Mus musculus Itk – Tyrosine-protein kinase ITK/TSK [Q03526]

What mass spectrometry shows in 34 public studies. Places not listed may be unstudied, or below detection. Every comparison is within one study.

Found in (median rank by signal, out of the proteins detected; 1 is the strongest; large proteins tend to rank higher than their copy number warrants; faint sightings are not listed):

  activated CD4+ T cells | no. 1900 of 4800 (1 study)
  lymph node T cells | no. 2400 of 7000 (1 study)
  T-cell blasts | no. 1800 of 4100 (1 study)
  naive CD8+ T cells | no. 2100 of 4700 (2 studies, 1800 to 2400)
  naive CD4+ T cells | no. 2300 of 4500 (1 study)
  cytotoxic T cells | no. 2900 of 6600 (5 studies, 2400 to 3600)
  CD8+ T cells | no. 3100 of 6800 (9 studies, middle half 2100 to 3400)
  γδT17 cells | no. 3000 of 6100 (1 study)
  Th2 cells | no. 3300 of 7200 (2 studies, 2900 to 3800)
  CD4+ T cells | no. 3600 of 7100 (7 studies, 2600 to 4200)
  T cells | no. 3700 of 6800 (2 studies, 3200 to 4200)
  thymus | no. 4100 of 7800 (3 studies, 2500 to 5300)

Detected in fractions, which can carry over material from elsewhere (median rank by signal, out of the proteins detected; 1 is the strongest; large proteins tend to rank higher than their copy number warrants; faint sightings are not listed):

  T-cell blasts, T-cell immunological synaptosomes | no. 420 of 3300 (1 study)

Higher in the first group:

  CD8+ T cells from wild-type mice; CD3/CD28 stimulation for 48 h vs not stimulated, Foxk1 knockout: 1.5× (n=4)

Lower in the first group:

  in vitro activated cytotoxic T lymphocytes from mouse, maintained in IL-2; cycloheximide vs none, during 4.5 h anti-CD3 restimulation, wild type: 4.7× (n=4)
  in vitro activated cytotoxic T lymphocytes from mouse, maintained in IL-2; cycloheximide vs none, during 4.5 h anti-CD3 restimulation, Usp30 knockout: 4.3× (n=4)
  murine T cells; IRE1 knockout vs wild type: 2.1× (n=3)
  in vitro-expanded IL-17-producing γδ T cells from mouse lymph nodes; IL-1β and IL-23 (psoriatic) vs IL-7 alone (homeostatic): 1.8× (n=12)

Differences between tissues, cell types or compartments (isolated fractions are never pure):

  Mus musculus T-cell blasts; TIS vs parental cell lysate: 15× higher (n=3)
  Mus musculus T-cell blasts; exosomes vs parental cell lysate: 4.9× higher (n=3)
  Mus musculus T-cell blasts; TIS vs parental cell lysate: 13× higher (n=3)

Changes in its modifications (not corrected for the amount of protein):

  Y517 phosphorylation (Q03526): short-term expanded primary CD4+ T cells from mouse lymph nodes and spleen; TCR stimulation (15 s) vs unstimulated: 8.7× higher (n=3)
  Y517 phosphorylation (Q03526): short-term expanded OT-I CD8+ T cells from mouse lymph nodes and spleens, cultured with anti-CD3/anti-CD28 and IL-2; N4 peptide-MHC-I tetramer (30 s) vs unstimulated: 8.1× higher (n=3)